## Protein content of human HEK293T cells treated with DMSO vehicle (rows 1–196 of 3543)

Human HEK293T cells, an embryonic kidney-derived line, were cultured in standard serum-containing medium and exposed to the DMSO vehicle for 24 hours. Whole-cell lysates were digested and the unenriched peptides analysed by label-free mass spectrometry. These cells served as the control for a study of the compound BI8626, originally described as an inhibitor of the ubiquitin ligase HUWE1, which this study shows is instead a substrate that HUWE1 ubiquitinates on its primary amino group.

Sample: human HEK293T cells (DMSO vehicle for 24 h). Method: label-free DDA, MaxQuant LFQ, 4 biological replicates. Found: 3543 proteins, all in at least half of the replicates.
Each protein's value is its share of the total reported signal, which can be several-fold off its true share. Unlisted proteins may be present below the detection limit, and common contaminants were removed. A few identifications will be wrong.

| rank | symbol | accession | protein | share (ppm) | detected in |
| --- | --- | --- | --- | --- | --- |
| 1 | ACTB | P60709 | Actin, cytoplasmic 1 | 36000 | 4/4 |
| 2 | HSPA1B/HSPA1A | P0DMV9 | Heat shock 70 kDa protein 1B | 26000 | 4/4 |
| 3 | HSP90AA1 | P07900 | Heat shock protein HSP 90-alpha | 17000 | 4/4 |
| 4 | VIM | P08670 | Vimentin | 14000 | 4/4 |
| 5 | HSPA8 | P11142 | Heat shock cognate 71 kDa protein | 14000 | 4/4 |
| 6 | EEF2 | P13639 | Elongation factor 2 | 13000 | 4/4 |
| 7 | EEF1A1/EEF1A1P5 | P68104 | Elongation factor 1-alpha 1 | 13000 | 4/4 |
| 8 | H2AC20/H2AC18 | Q16777 | Histone H2A type 2-C | 12000 | 4/4 |
| 9 | ENO1 | P06733 | Alpha-enolase | 11000 | 4/4 |
| 10 | HNRNPA2B1 | P22626 | Heterogeneous nuclear ribonucleoproteins A2/B1 | 10000 | 4/4 |
| 11 | H2BC14/H2BC15/H2BC9/… | Q99879 | Histone H2B type 1-M | 10000 | 4/4 |
| 12 | HSPD1 | P10809 | 60 kDa heat shock protein, mitochondrial | 9400 | 4/4 |
| 13 | HNRNPA1/HNRNPA1L3/HNRNPA1L2 | P09651 | Heterogeneous nuclear ribonucleoprotein A1 | 9000 | 4/4 |
| 14 | TUBB4B | P68371 | Tubulin beta-4B chain | 8000 | 4/4 |
| 15 | GAPDH | P04406 | Glyceraldehyde-3-phosphate dehydrogenase | 7700 | 4/4 |
| 16 | TUBA1B/TUBA4A | P68363 | Tubulin alpha-1B chain | 7700 | 4/4 |
| 17 | HSP90AB1 | P08238 | Heat shock protein HSP 90-beta | 7200 | 4/4 |
| 18 | PKM | P14618 | Pyruvate kinase PKM | 6800 | 4/4 |
| 19 | PRDX1 | Q06830 | Peroxiredoxin-1 | 6800 | 4/4 |
| 20 | PPIA | P62937 | Peptidyl-prolyl cis-trans isomerase A | 6300 | 4/4 |
| 21 | SERBP1 | Q8NC51 | SERPINE1 mRNA-binding protein 1 | 6200 | 4/4 |
| 22 | ALDOA | P04075 | Fructose-bisphosphate aldolase A | 6000 | 4/4 |
| 23 | YWHAE | P62258 | 14-3-3 protein epsilon | 6000 | 4/4 |
| 24 | HNRNPU | Q00839 | Heterogeneous nuclear ribonucleoprotein U | 5900 | 4/4 |
| 25 | NPM1 | P06748 | Nucleophosmin | 5300 | 4/4 |
| 26 | TPI1 | P60174 | Triosephosphate isomerase | 5200 | 4/4 |
| 27 | PARP1 | P09874 | Poly [ADP-ribose] polymerase 1 | 5000 | 4/4 |
| 28 | HNRNPC | P07910 | Heterogeneous nuclear ribonucleoproteins C1/C2 | 5000 | 4/4 |
| 29 | H1-2 | P16403 | Histone H1.2 | 4900 | 4/4 |
| 30 | NCL | P19338 | Nucleolin | 4900 | 4/4 |
| 31 | H3-3A/H3C1/H3-4/… | P84243 | Histone H3.3 | 4700 | 4/4 |
| 32 | HNRNPK | P61978 | Heterogeneous nuclear ribonucleoprotein K | 4600 | 4/4 |
| 33 | HNRNPM | P52272 | Heterogeneous nuclear ribonucleoprotein M | 4200 | 4/4 |
| 34 | PGK1 | P00558 | Phosphoglycerate kinase 1 | 4100 | 4/4 |
| 35 | FLNA | P21333 | Filamin-A | 3900 | 4/4 |
| 36 | NME2/NME2P1 | P22392 | Nucleoside diphosphate kinase B | 3900 | 4/4 |
| 37 | YWHAZ | P63104 | 14-3-3 protein zeta/delta | 3800 | 4/4 |
| 38 | H4C1 | P62805 | Histone H4 | 3800 | 4/4 |
| 39 | LDHB | P07195 | L-lactate dehydrogenase B chain | 3700 | 4/4 |
| 40 | RPL6 | Q02878 | Large ribosomal subunit protein eL6 | 3600 | 4/4 |
| 41 | TKT | P29401 | Transketolase | 3500 | 4/4 |
| 42 | UBA1 | P22314 | Ubiquitin-like modifier-activating enzyme 1 | 3400 | 4/4 |
| 43 | CCT8 | P50990 | T-complex protein 1 subunit theta | 3200 | 4/4 |
| 44 | CKB | P12277 | Creatine kinase B-type | 3100 | 4/4 |
| 45 | HSPA5 | P11021 | Endoplasmic reticulum chaperone BiP | 2900 | 4/4 |
| 46 | RPL4 | P36578 | Large ribosomal subunit protein uL4 | 2900 | 4/4 |
| 47 | RPS4X | P62701 | Small ribosomal subunit protein eS4, X isoform | 2900 | 4/4 |
| 48 | NONO | Q15233 | Non-POU domain-containing octamer-binding protein | 2900 | 4/4 |
| 49 | CCT2 | P78371 | T-complex protein 1 subunit beta | 2900 | 4/4 |
| 50 | STIP1 | P31948 | Stress-induced-phosphoprotein 1 | 2800 | 4/4 |
| 51 | LDHA | P00338 | L-lactate dehydrogenase A chain | 2800 | 4/4 |
| 52 | PTMA | P06454 | Prothymosin alpha | 2800 | 4/4 |
| 53 | TCP1 | P17987 | T-complex protein 1 subunit alpha | 2800 | 4/4 |
| 54 | RBMX | P38159 | RNA-binding motif protein, X chromosome | 2700 | 4/4 |
| 55 | PFN1 | P07737 | Profilin-1 | 2700 | 4/4 |
| 56 | SFPQ | P23246 | Splicing factor, proline- and glutamine-rich | 2600 | 4/4 |
| 57 | EIF4A1 | P60842 | Eukaryotic initiation factor 4A-I | 2600 | 4/4 |
| 58 | RPS3A | P61247 | Small ribosomal subunit protein eS1 | 2600 | 4/4 |
| 59 | CCT3 | P49368 | T-complex protein 1 subunit gamma | 2600 | 4/4 |
| 60 | ATP5F1A | P25705 | ATP synthase F(1) complex subunit alpha, mitochondrial | 2600 | 4/4 |
| 61 | MDH2 | P40926 | Malate dehydrogenase, mitochondrial | 2600 | 4/4 |
| 62 | CCT4 | P50991 | T-complex protein 1 subunit delta | 2600 | 4/4 |
| 63 | HNRNPL | P14866 | Heterogeneous nuclear ribonucleoprotein L | 2500 | 4/4 |
| 64 | YBX1 | P67809 | Y-box-binding protein 1 | 2500 | 4/4 |
| 65 | ATP5F1B | P06576 | ATP synthase F(1) complex subunit beta, mitochondrial | 2500 | 4/4 |
| 66 | TXN | P10599 | Thioredoxin | 2500 | 4/4 |
| 67 | HSPA9 | P38646 | Stress-70 protein, mitochondrial | 2500 | 4/4 |
| 68 | CFL1 | P23528 | Cofilin-1 | 2400 | 4/4 |
| 69 | RPLP2 | P05387 | Large ribosomal subunit protein P2 | 2400 | 4/4 |
| 70 | DDX5 | P17844 | Probable ATP-dependent RNA helicase DDX5 | 2400 | 4/4 |
| 71 | RPL7A | P62424 | Large ribosomal subunit protein eL8 | 2300 | 4/4 |
| 72 | MYH9 | P35579 | Myosin-9 | 2300 | 4/4 |
| 73 | RPS8 | P62241 | Small ribosomal subunit protein eS8 | 2300 | 4/4 |
| 74 | PHGDH | O43175 | D-3-phosphoglycerate dehydrogenase | 2300 | 4/4 |
| 75 | ILF3 | Q12906 | Interleukin enhancer-binding factor 3 | 2300 | 4/4 |
| 76 | HNRNPD | Q14103 | Heterogeneous nuclear ribonucleoprotein D0 | 2200 | 4/4 |
| 77 | CCT7 | Q99832 | T-complex protein 1 subunit eta | 2200 | 4/4 |
| 78 | RAN | P62826 | GTP-binding nuclear protein Ran | 2200 | 4/4 |
| 79 | UCHL1 | P09936 | Ubiquitin carboxyl-terminal hydrolase isozyme L1 | 2200 | 4/4 |
| 80 | VCP | P55072 | Transitional endoplasmic reticulum ATPase | 2200 | 4/4 |
| 81 | HNRNPA3 | P51991 | Heterogeneous nuclear ribonucleoprotein A3 | 2200 | 4/4 |
| 82 | CCT6A | P40227 | T-complex protein 1 subunit zeta | 2200 | 4/4 |
| 83 | RPL15 | P61313 | Large ribosomal subunit protein eL15 | 2100 | 4/4 |
| 84 | EPRS1 | P07814 | Bifunctional glutamate/proline--tRNA ligase | 2100 | 4/4 |
| 85 | RPL5 | P46777 | Large ribosomal subunit protein uL18 | 2100 | 4/4 |
| 86 | LMNA | P02545 | Prelamin-A/C | 2100 | 4/4 |
| 87 | MSN | P26038 | Moesin | 2100 | 4/4 |
| 88 | HSPE1 | P61604 | 10 kDa heat shock protein, mitochondrial | 2000 | 4/4 |
| 89 | FASN | P49327 | Fatty acid synthase | 2000 | 4/4 |
| 90 | HNRNPH1 | P31943 | Heterogeneous nuclear ribonucleoprotein H | 2000 | 4/4 |
| 91 | CCT5 | P48643 | T-complex protein 1 subunit epsilon | 2000 | 4/4 |
| 92 | RPL8 | P62917 | Large ribosomal subunit protein uL2 | 2000 | 4/4 |
| 93 | RPL7 | P18124 | Large ribosomal subunit protein uL30 | 2000 | 4/4 |
| 94 | RPL3 | P39023 | Large ribosomal subunit protein uL3 | 1900 | 4/4 |
| 95 | SLC25A5 | P05141 | ADP/ATP translocase 2 | 1900 | 4/4 |
| 96 | GPI | P06744 | Glucose-6-phosphate isomerase | 1900 | 4/4 |
| 97 | EEF1G | P26641 | Elongation factor 1-gamma | 1900 | 4/4 |
| 98 | RPSA/RPSA2 | P08865 | Small ribosomal subunit protein uS2 | 1900 | 4/4 |
| 99 | EIF5A/EIF5AL1/EIF5A2 | P63241 | Eukaryotic translation initiation factor 5A-1 | 1900 | 4/4 |
| 100 | KHSRP | Q92945 | Far upstream element-binding protein 2 | 1900 | 4/4 |
| 101 | RPL13 | P26373 | Large ribosomal subunit protein eL13 | 1900 | 4/4 |
| 102 | PGAM1 | P18669 | Phosphoglycerate mutase 1 | 1900 | 4/4 |
| 103 | TUFM | P49411 | Elongation factor Tu, mitochondrial | 1900 | 4/4 |
| 104 | PLS3 | P13797 | Plastin-3 | 1900 | 4/4 |
| 105 | IMPDH2 | P12268 | Inosine-5'-monophosphate dehydrogenase 2 | 1800 | 4/4 |
| 106 | RPS2 | P15880 | Small ribosomal subunit protein uS5 | 1800 | 4/4 |
| 107 | MTHFD1 | P11586 | C-1-tetrahydrofolate synthase, cytoplasmic | 1800 | 4/4 |
| 108 | CLTC | Q00610 | Clathrin heavy chain 1 | 1800 | 4/4 |
| 109 | HSPA4 | P34932 | Heat shock 70 kDa protein 4 | 1800 | 4/4 |
| 110 | MATR3 | P43243 | Matrin-3 | 1800 | 4/4 |
| 111 | DHX9 | Q08211 | ATP-dependent RNA helicase A | 1800 | 4/4 |
| 112 | GSTP1 | P09211 | Glutathione S-transferase P | 1700 | 4/4 |
| 113 | EEF1D | P29692 | Elongation factor 1-delta | 1700 | 4/4 |
| 114 | HSP90B1 | P14625 | Endoplasmin | 1700 | 4/4 |
| 115 | PRDX2 | P32119 | Peroxiredoxin-2 | 1700 | 4/4 |
| 116 | PCBP1 | Q15365 | Poly(rC)-binding protein 1 | 1700 | 4/4 |
| 117 | TUBB | P07437 | Tubulin beta chain | 1700 | 4/4 |
| 118 | PDIA3 | P30101 | Protein disulfide-isomerase A3 | 1700 | 4/4 |
| 119 | RPS11 | P62280 | Small ribosomal subunit protein uS17 | 1700 | 4/4 |
| 120 | RPS3 | P23396 | Small ribosomal subunit protein uS3 | 1700 | 4/4 |
| 121 | RPLP0/RPLP0P6 | P05388 | Large ribosomal subunit protein uL10 | 1700 | 4/4 |
| 122 | PCNA | P12004 | Proliferating cell nuclear antigen | 1700 | 4/4 |
| 123 | RACK1 | P63244 | Small ribosomal subunit protein RACK1 | 1700 | 4/4 |
| 124 | SOD1 | P00441 | Superoxide dismutase [Cu-Zn] | 1700 | 4/4 |
| 125 | PTBP1 | P26599 | Polypyrimidine tract-binding protein 1 | 1700 | 4/4 |
| 126 | RPS18 | P62269 | Small ribosomal subunit protein uS13 | 1600 | 4/4 |
| 127 | DDX21 | Q9NR30 | Nucleolar RNA helicase 2 | 1500 | 4/4 |
| 128 | LMNB1 | P20700 | Lamin-B1 | 1500 | 4/4 |
| 129 | SRSF3 | P84103 | Serine/arginine-rich splicing factor 3 | 1500 | 4/4 |
| 130 | EIF3A | Q14152 | Eukaryotic translation initiation factor 3 subunit A | 1500 | 4/4 |
| 131 | YWHAB | P31946 | 14-3-3 protein beta/alpha | 1500 | 4/4 |
| 132 | XRCC5 | P13010 | X-ray repair cross-complementing protein 5 | 1500 | 4/4 |
| 133 | CALR | P27797 | Calreticulin | 1500 | 4/4 |
| 134 | ST13/ST13P4/ST13P5 | P50502 | Hsc70-interacting protein | 1500 | 4/4 |
| 135 | RPL23A | P62750 | Large ribosomal subunit protein uL23 | 1500 | 4/4 |
| 136 | EIF4G1 | Q04637 | Eukaryotic translation initiation factor 4 gamma 1 | 1500 | 4/4 |
| 137 | TPM4 | P67936 | Tropomyosin alpha-4 chain | 1500 | 4/4 |
| 138 | PABPC1/PABPC3 | P11940 | Polyadenylate-binding protein 1 | 1500 | 4/4 |
| 139 | RBBP7 | Q16576 | Histone-binding protein RBBP7 | 1400 | 4/4 |
| 140 | RPL18 | Q07020 | Large ribosomal subunit protein eL18 | 1400 | 4/4 |
| 141 | RPL10 | P27635 | Large ribosomal subunit protein uL16 | 1400 | 4/4 |
| 142 | RPL28 | P46779 | Large ribosomal subunit protein eL28 | 1400 | 4/4 |
| 143 | ACTN4 | O43707 | Alpha-actinin-4 | 1400 | 4/4 |
| 144 | RPS14 | P62263 | Small ribosomal subunit protein uS11 | 1400 | 4/4 |
| 145 | RPS20 | P60866 | Small ribosomal subunit protein uS10 | 1400 | 4/4 |
| 146 | SYNCRIP | O60506 | Heterogeneous nuclear ribonucleoprotein Q | 1300 | 4/4 |
| 147 | XRCC6 | P12956 | X-ray repair cross-complementing protein 6 | 1300 | 4/4 |
| 148 | PA2G4 | Q9UQ80 | Proliferation-associated protein 2G4 | 1300 | 4/4 |
| 149 | RPS9 | P46781 | Small ribosomal subunit protein uS4 | 1300 | 4/4 |
| 150 | HMGB1/HMGB1P1 | P09429 | High mobility group protein B1 | 1300 | 4/4 |
| 151 | RPS12 | P25398 | Small ribosomal subunit protein eS12 | 1300 | 4/4 |
| 152 | FKBP4 | Q02790 | Peptidyl-prolyl cis-trans isomerase FKBP4 | 1300 | 4/4 |
| 153 | PAICS | P22234 | Bifunctional phosphoribosylaminoimidazole carboxylase/phosphoribosylaminoimidazole succinocarboxamide synthetase | 1300 | 4/4 |
| 154 | PTGES3 | Q15185 | Prostaglandin E synthase 3 | 1300 | 4/4 |
| 155 | RPL19 | P84098 | Large ribosomal subunit protein eL19 | 1300 | 4/4 |
| 156 | GDI2 | P50395 | Rab GDP dissociation inhibitor beta | 1300 | 4/4 |
| 157 | PARK7 | Q99497 | Parkinson disease protein 7 | 1300 | 4/4 |
| 158 | PPA1 | Q15181 | Inorganic pyrophosphatase | 1200 | 4/4 |
| 159 | RPL10A | P62906 | Large ribosomal subunit protein uL1 | 1200 | 4/4 |
| 160 | NME1 | P15531 | Nucleoside diphosphate kinase A | 1200 | 4/4 |
| 161 | HSPH1 | Q92598 | Heat shock protein 105 kDa | 1200 | 4/4 |
| 162 | RPL26 | P61254 | Large ribosomal subunit protein uL24 | 1200 | 4/4 |
| 163 | RPS19 | P39019 | Small ribosomal subunit protein eS19 | 1200 | 4/4 |
| 164 | ACTC1/ACTG2/ACTA1/… | P68032 | Actin, alpha cardiac muscle 1 | 1200 | 4/4 |
| 165 | TAGLN2 | P37802 | Transgelin-2 | 1200 | 4/4 |
| 166 | PDIA4 | P13667 | Protein disulfide-isomerase A4 | 1200 | 4/4 |
| 167 | HSPA6/HSPA7 | P17066 | Heat shock 70 kDa protein 6 | 1200 | 4/4 |
| 168 | PEBP1 | P30086 | Phosphatidylethanolamine-binding protein 1 | 1200 | 4/4 |
| 169 | LRPPRC | P42704 | Leucine-rich PPR motif-containing protein, mitochondrial | 1200 | 4/4 |
| 170 | RPS25 | P62851 | Small ribosomal subunit protein eS25 | 1200 | 4/4 |
| 171 | RPL17 | P18621 | Large ribosomal subunit protein uL22 | 1100 | 4/4 |
| 172 | RANGAP1 | P46060 | Ran GTPase-activating protein 1 | 1100 | 4/4 |
| 173 | HMGN1 | P05114 | Non-histone chromosomal protein HMG-14 | 1100 | 4/4 |
| 174 | RPL32 | P62910 | Large ribosomal subunit protein eL32 | 1100 | 4/4 |
| 175 | SPTAN1 | Q13813 | Spectrin alpha chain, non-erythrocytic 1 | 1100 | 4/4 |
| 176 | GLO1 | Q04760 | Lactoylglutathione lyase | 1100 | 4/4 |
| 177 | RPL27 | P61353 | Large ribosomal subunit protein eL27 | 1100 | 4/4 |
| 178 | RPL30 | P62888 | Large ribosomal subunit protein eL30 | 1100 | 4/4 |
| 179 | SRSF1 | Q07955 | Serine/arginine-rich splicing factor 1 | 1100 | 4/4 |
| 180 | SSB | P05455 | Lupus La protein | 1100 | 4/4 |
| 181 | DDX3X/DDX3Y | O00571 | ATP-dependent RNA helicase DDX3X | 1100 | 4/4 |
| 182 | TALDO1 | P37837 | Transaldolase | 1100 | 4/4 |
| 183 | CPS1 | P31327 | Carbamoyl-phosphate synthase [ammonia], mitochondrial | 1100 | 3/4 |
| 184 | RPS16 | P62249 | Small ribosomal subunit protein uS9 | 1100 | 4/4 |
| 185 | RPL31 | P62899 | Large ribosomal subunit protein eL31 | 1100 | 4/4 |
| 186 | MYH10 | P35580 | Myosin-10 | 1100 | 4/4 |
| 187 | P4HB | P07237 | Protein disulfide-isomerase | 1000 | 4/4 |
| 188 | ATIC | P31939 | Bifunctional purine biosynthesis protein ATIC | 1000 | 4/4 |
| 189 | DYNC1H1 | Q14204 | Cytoplasmic dynein 1 heavy chain 1 | 1000 | 4/4 |
| 190 | IGF2BP1 | Q9NZI8 | Insulin-like growth factor 2 mRNA-binding protein 1 | 1000 | 4/4 |
| 191 | EPB41L2 | O43491 | Band 4.1-like protein 2 | 1000 | 4/4 |
| 192 | NASP | P49321 | Nuclear autoantigenic sperm protein | 1000 | 4/4 |
| 193 | PRDX3 | P30048 | Thioredoxin-dependent peroxide reductase, mitochondrial | 1000 | 4/4 |
| 194 | RPL13A | P40429 | Large ribosomal subunit protein uL13 | 1000 | 4/4 |
| 195 | TPR | P12270 | Nucleoprotein TPR | 1000 | 4/4 |
| 196 | RPS10 | P46783 | Small ribosomal subunit protein eS10 | 1000 | 4/4 |

The most abundant proteins are the usual core of a proliferating cultured cell: actin, tubulins and vimentin, HSP70 and HSP90 chaperones, translation elongation factors, glycolytic enzymes such as enolase, GAPDH, pyruvate kinase and aldolase, histones, and hnRNP RNA-binding proteins. The ubiquitin-activating enzyme UBA1 also ranks among the more abundant proteins.